**Mus musculus Megf6 Multiple epidermal growth factor-like domains protein 6 [Q80V70]**

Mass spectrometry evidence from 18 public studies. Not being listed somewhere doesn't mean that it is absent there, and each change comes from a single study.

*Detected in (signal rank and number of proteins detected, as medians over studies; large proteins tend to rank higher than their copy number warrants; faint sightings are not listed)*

podocytes — no. 480 of 7400 (1 study)
lung fibroblasts — no. 1600 of 7100 (1 study)
thoracic aorta — no. 2100 of 7900 (1 study)
lung tumor — no. 2900 of 5500 (1 study)
heart — no. 3200 of 5200 (2 studies, 2800 to 3600)
ovary — no. 4000 of 5900 (1 study)

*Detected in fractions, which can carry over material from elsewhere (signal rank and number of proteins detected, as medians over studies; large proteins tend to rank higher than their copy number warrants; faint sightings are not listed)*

MC3T3-E1 cells, matrix vesicles — no. 350 of 1600 (1 study)
lung, extracellular vesicles — no. 570 of 2600 (1 study)

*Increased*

cultured mouse keratinocytes co-cultured with dermal fibroblasts | Foxn1 overexpression vs GFP control, both in hypoxia | 1.6-fold
right ventricle of male C57BL/6J mice | old (20 months) vs young (3 months) | 2.1-fold (n=5)
striatum of 30-week-old male mice | PolgA mtDNA mutator vs wild type, both sedentary | 1.3-fold (n=4)
ventricular septum of male C57BL/6J mice | old (20 months) vs young (3 months) | 2.2-fold (n=5)

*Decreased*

decellularized extracellular matrix of colon from mice | DSS colitis day 80 vs healthy | 2.3-fold (n=5)
mouse embryonic fibroblasts with wild-type eIF2α (S/S) | 200 nM halofuginone (5 h) vs untreated, in eIF2α S/S cells | 1.8-fold (n=2)
medium conditioned for 24 h by gonadal white adipose tissue adipocytes from high-fat-diet-fed mice | medium from Atg7 knockout adipocytes vs medium from wild type adipocytes, both on high-fat diet | 3-fold (n=4)
lungs of adult mice with doxycycline-inducible Nedd4-2 deletion in lung epithelial cells and littermate controls | Nedd4-2 conditional knockout vs control, both on vehicle food | 1.5-fold (n=8)
quiescent primary lung fibroblasts from mice, grown to confluence in culture | 450 mOsm/l medium vs 350 mOsm/l control, both at 37 °C | 1.4-fold (n=2)
matrix vesicles isolated from extracellular matrix of MC3T3-E1 mouse osteoblast cultures | day 21 vs day 7 of osteogenic differentiation | 2.1-fold (n=3)
spleen of C57BL/6J mice | 4 weeks vs 1 week of age | quantified only in 1 week (n=10)

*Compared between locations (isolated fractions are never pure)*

Mus musculus nuclear extract | lung vs liver, ZT10 | quantified only in Lung ZT10 (n=3)